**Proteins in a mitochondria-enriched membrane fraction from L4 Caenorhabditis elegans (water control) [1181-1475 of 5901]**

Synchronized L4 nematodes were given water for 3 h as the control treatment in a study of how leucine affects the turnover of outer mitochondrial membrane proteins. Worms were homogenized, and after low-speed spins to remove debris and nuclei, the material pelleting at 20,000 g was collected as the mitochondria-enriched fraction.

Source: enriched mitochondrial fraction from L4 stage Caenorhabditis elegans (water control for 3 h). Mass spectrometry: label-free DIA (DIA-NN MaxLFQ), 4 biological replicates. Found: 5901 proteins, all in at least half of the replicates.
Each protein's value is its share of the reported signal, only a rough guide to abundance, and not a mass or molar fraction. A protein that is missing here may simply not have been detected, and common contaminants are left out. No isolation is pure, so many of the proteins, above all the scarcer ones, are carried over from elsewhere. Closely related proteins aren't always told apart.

Rank	Id	Protein name	Abundance (ppm)
1181	Y62E10A.10	ER membrane protein complex subunit 3	85
1182	Y43F8C.8		84
1183	ZK1098.4	Translation initiation factor eIF2B subunit alpha	84
1184	F08F3.7	Cytochrome P450 family	84
1185	spcs-1	Signal peptidase complex subunit 1	84
1186	D2085.3	eIF-2B GDP-GTP exchange factor subunit epsilon	84
1187	F26D10.9a	Alpha-glucosidase	84
1188	Y104H12D.3a		84
1189	nars-1	Asparagine--tRNA ligase, cytoplasmic	84
1190	F59A3.4		84
1191	mccc-2	Probable methylcrotonoyl-CoA carboxylase beta chain, mitochondrial	83
1192	C16A3.3		83
1193	F43E2.5	Peptide-methionine (S)-S-oxide reductase	83
1194	T04B8.5a		83
1195	Y34D9A.1		83
1196	F21F8.3	Peptidase A1 domain-containing protein	82
1197	ugt-47	Putative UDP-glucuronosyltransferase ugt-47	82
1198	fat-3	Delta(6)-fatty-acid desaturase fat-3	82
1199	gsnl-1	Gelsolin-like protein 1	82
1200	F35G2.2	Isochorismatase domain-containing protein	82
1201	stdh-1	Putative steroid dehydrogenase 1	82
1202	egal-1	Egalitarian protein homolog	82
1203	map-2	Methionine aminopeptidase 2	82
1204	ZK809.4a		82
1205	Y71H2AL.1		82
1206	skr-1	Skp1-related protein	82
1207	C15C8.4	Alpha-2-MRAP_C domain-containing protein	82
1208	W03D8.8		82
1209	T13H5.2a		82
1210	pde-6	Probable 3',5'-cyclic phosphodiesterase pde-6	81
1211	C53H9.2a	CP-type G domain-containing protein	81
1212	Y87G2A.2		81
1213	BE0003N10.6a	Methyltransf_21 domain-containing protein	81
1214	F42G8.10	NADH dehydrogenase [ubiquinone] 1 beta subcomplex subunit 11, mitochondrial	81
1215	cdc-42	Cell division control protein 42 homolog	81
1216	gfm-1	Elongation factor G, mitochondrial	81
1217	T01D3.5		81
1218	ZK1236.5	Uncharacterized protein ZK1236.5	81
1219	C50B6.4	Col_cuticle_N domain-containing protein	81
1220	acly-1	Probable ATP-citrate synthase	81
1221	mrps-15	Small ribosomal subunit protein uS15m	81
1222	C33A12.6a	UDP-glucuronosyltransferase	81
1223	F54A3.2		80
1224	gos-28	Golgi SNAP receptor complex member 1	80
1225	F45E12.5b	60S ribosomal protein L23	80
1226	T01B7.6		80
1227	T19H12.9	Glucuronosyltransferase	80
1228	elpc-3	Elongator complex protein 3	80
1229	mppa-1	Mitochondrial-processing peptidase subunit alpha	80
1230	Y105E8A.19	Tyrosine--tRNA ligase	80
1231	Y39E4B.1		80
1232	ges-1	Gut esterase 1	80
1233	Y54F10AM.16b	Protein CASP	80
1234	Y113G7B.23a	SANT domain-containing protein	80
1235	Y48G1A.5a	Exportin-2	80
1236	irg-7	Protein irg-7	80
1237	arx-6	Probable actin-related protein 2/3 complex subunit 4	79
1238	ttn-1	Titin homolog	79
1239	gsr-1	Glutathione reductase, mitochondrial	79
1240	cyp-13A2	Putative cytochrome P450 CYP13A2	79
1241	R12E2.3	MPN domain-containing protein	79
1242	K06A5.6	Probable acyl-CoA dehydrogenase	79
1243	ruvb-2	RuvB-like 2	79
1244	W05G11.6	Phosphoenolpyruvate carboxykinase (GTP)	79
1245	Y65B4BR.3	SSD domain-containing protein	79
1246	R186.7	Pinin_SDK_memA domain-containing protein	79
1247	top-2	DNA topoisomerase 2 top-2	79
1248	C26E6.3	CCR4-NOT transcription complex subunit 9	79
1249	ndus-8	Probable NADH dehydrogenase [ubiquinone] iron-sulfur protein 8, mitochondrial	79
1250	W02D3.11a		78
1251	aars-2	Alanine--tRNA ligase, cytoplasmic	78
1252	Y82E9BR.16a	MFS domain-containing protein	78
1253	tax-6	Serine/threonine-protein phosphatase 2B catalytic subunit	78
1254	H40L08.1		78
1255	F11A10.7		78
1256	Y51A2D.9a		78
1257	C42D4.1	DUF148 domain-containing protein	78
1258	Y116A8C.34a	Peptidyl-prolyl cis-trans isomerase E	78
1259	ubh-4	Ubiquitin carboxyl-terminal hydrolase ubh-4	78
1260	famh-136	FAM161 homolog famh-136	77
1261	F58H1.1	Alpha-mannosidase	77
1262	let-268	Multifunctional procollagen lysine hydroxylase and glycosyltransferase	77
1263	rop-1	RNA-binding protein RO60	77
1264	snf-3	Sodium- and chloride-dependent betaine transporter	77
1265	mrps-25	Small ribosomal subunit protein mS25	77
1266	C17G10.8	SCP2 domain-containing protein	77
1267	K02D7.1a	Purine nucleoside phosphorylase	77
1268	T14G10.7		77
1269	ZK896.9a		77
1270	Y54F10BM.2	Eukaryotic translation initiation factor 5B	77
1271	F48F7.1a	Protein argonaute	76
1272	rfc-4	Replication factor C subunit 4	76
1273	T02G5.7		76
1274	T25B9.9	6-phosphogluconate dehydrogenase, decarboxylating	76
1275	Y55F3AM.9a	Ubiquitin carboxyl-terminal hydrolase	76
1276	Y74C10AR.3a		76
1277	Y40B1B.5	Eukaryotic translation initiation factor 3 30 kDa subunit	76
1278	moag-4	Modifier of protein aggregation 4	76
1279	saps-1	Serine/threonine-protein phosphatase 6 regulatory subunit	76
1280	eif-2A	Eukaryotic translation initiation factor 2A	76
1281	lin-53	Probable histone-binding protein lin-53	76
1282	Y39A1A.3		76
1283	mrps-14	Small ribosomal subunit protein uS14m	76
1284	C29F7.2a	CHK domain-containing protein	75
1285	wapl-1	Wings apart-like protein homolog 1	75
1286	C36A4.2	Cytochrome P450 family	75
1287	cyc-2.2	Probable cytochrome c 2.2	75
1288	nxf-1	Nuclear RNA export factor 1	75
1289	otub-1	Ubiquitin thioesterase otubain-like	75
1290	W03F8.5a		75
1291	D2030.1	alpha-1,2-Mannosidase	75
1292	let-92	Serine/threonine-protein phosphatase 2A catalytic subunit	75
1293	C06H2.6a		75
1294	F54D7.2		75
1295	C27B7.5	CCHC-type domain-containing protein	75
1296	igdb-2	Ig-like and fibronectin type-III domain-containing protein 2	75
1297	ipgm-1	2,3-bisphosphoglycerate-independent phosphoglycerate mutase	75
1298	Y47H9C.5a	DnaJ homolog subfamily C member 10	75
1299	ZK1055.7		74
1300	tin-44	Probable mitochondrial import inner membrane translocase subunit tin-44	74
1301	kin-10	Casein kinase II subunit beta	74
1302	F01D5.9	Cytochrome P450 family	74
1303	rsl-24D1	Probable ribosome biogenesis protein RLP24	74
1304	tmem-131	Transmembrane protein 131 homolog	74
1305	pas-6	Proteasome subunit alpha type-1	74
1306	B0272.3	Probable 3-hydroxyacyl-CoA dehydrogenase B0272.3	74
1307	T12D8.5a		74
1308	Y110A7A.19		74
1309	Y48A6B.9	Enoyl-[acyl-carrier-protein] reductase, mitochondrial	74
1310	epi-1	Laminin-like protein epi-1	74
1311	F23C8.6		74
1312	W03D8.6c		74
1313	cgp-1	GTP-binding protein cgp-1	74
1314	T07D4.4a	RNA helicase	74
1315	Y80D3A.1	Tryptophan--tRNA ligase	74
1316	F58G11.1b		74
1317	Y47G6A.18		73
1318	dcn-1	Defective in cullin neddylation protein 1	73
1319	Y37A1B.1a	SAP domain-containing protein	73
1320	F08G5.4	Col_cuticle_N domain-containing protein	73
1321	algn-9	Alpha-1,2-mannosyltransferase algn-9	73
1322	hmg-12	High mobility group protein hmg-12	73
1323	C18B2.4	GRAM domain-containing protein	73
1324	M195.1	Col_cuticle_N domain-containing protein	73
1325	bli-1	Cuticle collagen bli-1	73
1326	gmps-1	Probable GMP synthase [glutamine-hydrolyzing]	73
1327	CD4.3	Ribosomal_S10 domain-containing protein	73
1328	Y46E12BL.2a	NUC173 domain-containing protein	73
1329	Y110A7A.18	Piwi-like protein	73
1330	C05C8.7	Mannose-6-phosphate isomerase	73
1331	sto-1	Stomatin-1	73
1332	C14H10.3a		73
1333	C50F2.3		73
1334	Y87G2A.8a	Glucose-6-phosphate isomerase	73
1335	C23H3.2a		73
1336	C32F10.8a	Alanine transaminase	72
1337	R06A10.2a		72
1338	cdgs-1	Phosphatidate cytidylyltransferase	72
1339	F38A5.13	DnaJ homolog subfamily C member 2	72
1340	ZK909.3	HD domain-containing protein	72
1341	H25P06.1	Phosphotransferase	72
1342	Y53F4B.22a		72
1343	atx-2	Ataxin-2 homolog	72
1344	tni-1	Troponin I 1	72
1345	Y25C1A.7a	Protein YIPF	72
1346	ZK616.4		72
1347	T27F7.3	SUI1 domain-containing protein	72
1348	bcat-1	Branched-chain-amino-acid aminotransferase, cytosolic	72
1349	F01G10.3a		72
1350	F41D9.3b		72
1351	E02H1.6	Adenylate kinase isoenzyme 6 homolog	72
1352	Y73F4A.1	DOMON domain-containing protein Y73F4A.1	72
1353	dnpp-1	Aspartyl aminopeptidase	72
1354	R12E2.11	Orotate phosphoribosyltransferase	71
1355	M142.5a	AD domain-containing protein	71
1356	fah-1	Fumarylacetoacetase	71
1357	lam-2	Laminin-like protein lam-2	71
1358	R07B7.11	Alpha-galactosidase	71
1359	gsk-3	Glycogen synthase kinase-3	71
1360	Y57G11C.4	t-SNARE coiled-coil homology domain-containing protein	71
1361	Y71H10B.1a		71
1362	F45G2.8	Mitochondrial import inner membrane translocase subunit tim-16	71
1363	pmk-3	Mitogen-activated protein kinase pmk-3	71
1364	C14A4.14		71
1365	dig-1	Mesocentin	71
1366	C16D9.4		71
1367	ife-3	Eukaryotic translation initiation factor 4E-3	71
1368	F52B10.1a		71
1369	K09G1.1a	MARVEL domain-containing protein	71
1370	gly-9	Probable N-acetylgalactosaminyltransferase 9	70
1371	ZK742.1a	Importin N-terminal domain-containing protein	70
1372	B0261.4a		70
1373	fars-3	Phenylalanine--tRNA ligase beta subunit	70
1374	C06G3.5a	A_deaminase domain-containing protein	70
1375	F38B2.4	Adenylate kinase isoenzyme 1	70
1376	tmem-135	Transmembrane protein 135 homolog	70
1377	C34D4.14e	E3 ubiquitin-protein ligase	70
1378	ZC101.2l	Basement membrane proteoglycan	70
1379	cdk-1	Cyclin-dependent kinase 1	70
1380	kin-1	cAMP-dependent protein kinase catalytic subunit	70
1381	T28F4.5		70
1382	ZK546.2a		70
1383	ZK673.2	Probable adenylate kinase isoenzyme ZK673.2	69
1384	mrpl-32	Large ribosomal subunit protein bL32m	69
1385	W02D9.2b	Protein YIPF	69
1386	gpx-1	Glutathione peroxidase 1	69
1387	C43E11.1		69
1388	F38E9.5		69
1389	K01C8.1	Threonine ammonia-lyase	69
1390	W06D4.5	PX domain-containing protein	69
1391	acbp-3	Acyl-CoA-binding protein homolog 3	69
1392	C17G10.5		69
1393	clp-1	Calpain clp-1	69
1394	cdc-48.3	ATPase family protein 2 homolog	68
1395	B0334.15	Membrane magnesium transporter	68
1396	F10D2.11	Glucuronosyltransferase	68
1397	gst-1	Glutathione S-transferase P	68
1398	stl-1	Stomatin-like protein stl-1	68
1399	dtmk-1	Thymidylate kinase	68
1400	Y24F12A.2a		68
1401	M28.6	Beta-lactamase domain-containing protein	68
1402	F44A6.1a		68
1403	C28C12.7b		68
1404	wago-1	Argonaute protein wago-1	68
1405	mlc-5	Myosin-2 essential light chain	68
1406	F59A3.1	Carboxypeptidase D	68
1407	gsp-1	Serine/threonine-protein phosphatase PP1-alpha	67
1408	dis-3	Probable exosome complex exonuclease RRP44	67
1409	ZK829.7	PKS_ER domain-containing protein	67
1410	Y73E7A.1a		67
1411	T22E7.1a	LRRCT domain-containing protein	67
1412	Y41E3.7a		67
1413	Y48B6A.12	Malic enzyme	67
1414	Y43F4B.5a		67
1415	W06H3.2a	PseudoU_synth_1 domain-containing protein	67
1416	rskn-2	Putative ribosomal protein S6 kinase alpha-2	67
1417	T09B4.8		67
1418	vha-6	V-type proton ATPase 116 kDa subunit a 3	67
1419	tpst-1	Protein-tyrosine sulfotransferase A	67
1420	C25A1.5	Fatty acid 2-hydroxylase	67
1421	C14A4.2		67
1422	R74.4b	J domain-containing protein	67
1423	Y53F4B.39	Beta-lactamase-like protein 2 homolog	67
1424	Y44E3A.6a	FHA domain-containing protein	67
1425	M02D8.1	Ig-like domain-containing protein	67
1426	C34F11.3d	AMP deaminase	67
1427	W02D3.2	Dihydroorotate dehydrogenase (quinone), mitochondrial	67
1428	Y67H2A.5		67
1429	F57H12.6		67
1430	F36A2.9b	Lipase_GDSL domain-containing protein	67
1431	Y39B6A.39a	MRP-S28 domain-containing protein	66
1432	F09B9.2a		66
1433	W07E6.4		66
1434	nola-3	Putative H/ACA ribonucleoprotein complex subunit 3	66
1435	sqt-1	Cuticle collagen sqt-1	66
1436	srrt-1	Serrate RNA effector molecule homolog	66
1437	sur-6	Serine/threonine-protein phosphatase 2A regulatory subunit sur-6	66
1438	ddi-1	Protein DDI1 homolog 1	66
1439	zig-1	Zwei Ig domain protein zig-1	66
1440	aprt-1	Adenine phosphoribosyltransferase	66
1441	W07E11.1b	Glutamate synthase (NADH)	66
1442	spot-1	Putative methyltransferase spot-1	66
1443	F36F2.4	t-SNARE coiled-coil homology domain-containing protein	66
1444	cls-2	Protein CLASP-2	66
1445	F29G9.3	AP complex subunit sigma	66
1446	C44H4.3		66
1447	mif-2	MIF-like protein mif-2	66
1448	rpoa-2	DNA-directed RNA polymerase I subunit RPA2 homolog	66
1449	Y53G8AR.6	SAP domain-containing protein	65
1450	gspd-1	Glucose-6-phosphate 1-dehydrogenase	65
1451	pezo-1	Piezo-type mechanosensitive ion channel component 1	65
1452	F13B9.1a	Protein transport protein sec16	65
1453	Y46G5A.13		65
1454	H23N18.1	Glucuronosyltransferase	65
1455	mboa-7	Membrane-bound acylglycerophosphatidylinositol O-acyltransferase mboa-7	65
1456	C31H5.6a		65
1457	W08F4.6		65
1458	T24C4.1	Peptidase_M16 domain-containing protein	65
1459	C34B2.8	NADH dehydrogenase [ubiquinone] 1 alpha subcomplex subunit 13	65
1460	itr-1	Inositol 1,4,5-trisphosphate receptor itr-1	64
1461	C12D8.1a		64
1462	T23B12.3		64
1463	Y48B6A.1	Ribosome biogenesis protein BOP1 homolog	64
1464	rab-6.1	Ras-related protein rab-6.1	64
1465	Y119C1B.9	Ig-like domain-containing protein	64
1466	F09E5.11		64
1467	rol-6	Cuticle collagen rol-6	64
1468	T04F8.1	Sidoreflexin	64
1469	F54F2.9	Uncharacterized protein F54F2.9	64
1470	ufbp-1	DDRGK domain-containing protein 1	64
1471	F57B10.14		64
1472	B0250.5	Probable 3-hydroxyisobutyrate dehydrogenase, mitochondrial	64
1473	T21C9.6		64
1474	B0205.6	Cysteine desulfurase, mitochondrial	64
1475	K11H12.8a		64